Transcriptional regulator protein Pur-beta (Purb) in Rattus norvegicus

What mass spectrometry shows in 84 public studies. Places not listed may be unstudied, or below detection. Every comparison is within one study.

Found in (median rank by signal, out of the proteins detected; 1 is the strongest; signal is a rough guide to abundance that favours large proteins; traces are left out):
* cultured neuronal cells [#430 of 6300 (1 study)]
* frontal cortex [#500 of 5800 (2 studies, 100 to 900)]
* retina [#200 of 520 (2 studies, 170 to 230)]
* medial prefrontal cortex [#600 of 4500 (1 study)]
* glomerulus [#750 of 6200 (1 study)]
* NR8383 cells [#590 of 3700 (2 studies, 560 to 620)]
* lateral septum [#640 of 3800 (1 study)]
* brain [#580 of 3000 (6 studies, 370 to 1200)]
* oligodendrocyte precursor cells [#630 of 3400 (1 study)]
* lung [#850 of 5100 (3 studies, 710 to 860)]
* INS-1E cells [#1000 of 6300 (2 studies, 810 to 1200)]
* kidney tubules [#1000 of 5900 (1 study)]
* cardiomyocytes [#820 of 4000 (3 studies, 770 to 960)]
* spinal cord [#970 of 5500 (4 studies, 210 to 2400)]
* PC12 cells [#690 of 2700 (2 studies, 500 to 880)]
* nucleus accumbens [#1100 of 5900 (2 studies, 880 to 1300)]
* hippocampus [#900 of 4000 (7 studies, 350 to 4800)]
* INS-1 cells [#1100 of 5000 (1 study)]
* submandibular gland [#1100 of 4700 (1 study)]
* cerebral cortex [#1000 of 3900 (1 study)]
* NR8383 macrophages [#590 of 1300 (1 study)]
* trigeminal ganglion [#1100 of 4800 (1 study)]
* neocortex [#990 of 3300 (1 study)]
* heart ventricle [#820 of 2100 (1 study)]
* cerebellum molecular layer [#1300 of 5100 (1 study)]
* atrial cardiomyocytes [#1200 of 4400 (1 study)]
* spleen [#970 of 2600 (1 study)]
* R28 cells [#1300 of 4200 (1 study)]
* right atrium [#1500 of 5700 (1 study)]
* kidney [#1300 of 4000 (6 studies, 690 to 2200)]
* neurointermediate lobe of pituitary [#1800 of 7400 (2 studies, 1500 to 2100)]
* skeletal muscle [#1100 of 2600 (2 studies, 1000 to 1200)]
* bone marrow mesenchymal stromal cells [#1900 of 7300 (1 study)]
* heart [#1300 of 3100 (10 studies, middle half 1200 to 2000)]
* left atrium [#1800 of 5600 (1 study)]
* colon [#1000 of 1800 (1 study)]
* right ventricle [#1700 of 5300 (1 study)]
* thymus [#1500 of 3800 (1 study)]
* left ventricle [#1800 of 5400 (1 study)]
* biotube graft [#1000 of 1600 (1 study)]
* astrocytes [#1600 of 3700 (1 study)]
* heart left ventricle [#1500 of 3300 (4 studies, 1200 to 2100)]
* liver [#1500 of 3300 (7 studies, 910 to 2500)]
* cerebellar white matter [#1900 of 4900 (1 study)]
* testis [#1500 of 3000 (4 studies, 1000 to 1700)]
* ovary [#1400 of 2400 (1 study)]
* INS-1 832/13 cells [#1900 of 3200 (1 study)]
* RCS cells [#1900 of 3400 (1 study)]
* Sertoli cells [#2700 of 4400 (1 study)]
* spermatids [#2900 of 4200 (1 study)]
* primitive heart tube [#4200 of 7100 (1 study)]
* heart primordium [#5000 of 7200 (1 study)]

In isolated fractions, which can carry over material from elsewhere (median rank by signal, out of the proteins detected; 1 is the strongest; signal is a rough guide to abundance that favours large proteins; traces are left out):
* forebrain, nucleus [#130 of 850 (1 study)]
* liver, microsomes [#500 of 5400 (1 study)]
* INS-1E cells, membranes [#800 of 9300 (1 study)]
* brain, synaptic vesicles [#430 of 2300 (2 studies, 210 to 660)]
* PC12 cells, culture medium [#450 of 1900 (1 study)]
* INS-1E cells, cytoplasm [#910 of 6800 (1 study)]
* INS-1E cells, nucleus [#1100 of 9300 (1 study)]
* frontal cortex, synaptosomes [#1300 of 6700 (1 study)]

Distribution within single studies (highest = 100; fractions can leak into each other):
* brain 100, lung 62, spleen 34, kidney 33, down to testis 19
* lung 100, kidney 67, skeletal muscle 63, testis 43
* brain 100, kidney 33, testis 25, liver 21

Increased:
* angiotumoroid (tumor cells plus microvascular fragments) vs tumor cell spheroid [angiotumoroids of primary rat breast tumor cells co-cultured with adipose-derived microvascular fragments in low-attachment culture vs spheroids of primary rat breast tumor cells grown in low-attachment culture]: 1.7× (n=4)
* 1 day of differentiation vs undifferentiated myoblasts [membrane-enriched fraction of rat L6 myoblast cell line differentiated into myotubes]: 1.4× (n=3)
* 3 days of differentiation vs undifferentiated myoblasts [membrane-enriched fraction of rat L6 myoblast cell line differentiated into myotubes]: 1.9× (n=3)
* 7-day myotubes vs undifferentiated myoblasts [membrane-enriched fraction of rat L6 myoblast cell line differentiated into myotubes]: 2.2× (n=3)

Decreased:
* bile acid diet (1% w/w, 10 days) vs control diet [colonic epithelial cells isolated from male Wistar Munich rats]: 1.3× (n=5)
* VAMP7 knockout vs wild type [secreted proteins in the culture medium of rat PC12 cells]: 3.3× (n=3)
* ATG5 knockout vs wild type [rat PC12 cells (total cell lysate)]: 1.9× (n=3)

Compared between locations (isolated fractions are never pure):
* synaptic vesicle fraction vs synaptosome fraction [Rattus norvegicus brain]: 2.8× higher (n=3)
* brain vs liver [Rattus norvegicus]: 4.1× higher (n=3)
* defect callus with scaffold vs contralateral bone, diabetic rats, 21 days [femoral bone tissue of rats]: 1.4× higher (n=4)
* liver vs brain [Rattus norvegicus]: 5× lower (n=8, technical repeats)